2-isopropylmalate synthase (leuA), Akkermansia muciniphila [B2ULC1]

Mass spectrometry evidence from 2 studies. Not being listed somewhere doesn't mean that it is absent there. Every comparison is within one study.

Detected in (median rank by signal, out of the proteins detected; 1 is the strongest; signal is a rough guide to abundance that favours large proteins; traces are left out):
* feces (Mus musculus with Bacteroides caecimuris with Akkermansia muciniphila): #2200 of 3900 (1 study)

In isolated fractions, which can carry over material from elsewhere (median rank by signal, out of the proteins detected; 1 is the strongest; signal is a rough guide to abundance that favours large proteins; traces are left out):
* cultured cells, extracellular vesicles: #79 of 1200 (1 study)
* cultured cells, EV-free supernatant: #300 of 1000 (1 study)

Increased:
* feces of gnotobiotic mice colonized with Bacteroides caecimuris; added Akkermansia muciniphila vs Bacteroides caecimuris alone, in control mice: quantified only in wild type, +Akkermansia (n=6)
* feces of gnotobiotic mice colonized with Bacteroides caecimuris; added Akkermansia muciniphila vs Bacteroides caecimuris alone, in Hsp60-deleted mice: quantified only in Hsp60 deletion, +Akkermansia (n=6)

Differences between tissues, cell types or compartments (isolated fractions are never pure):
* secreted fractions of Akkermansia muciniphila culture medium; extracellular vesicles vs EV-free supernatant: 2.4× higher (n=3)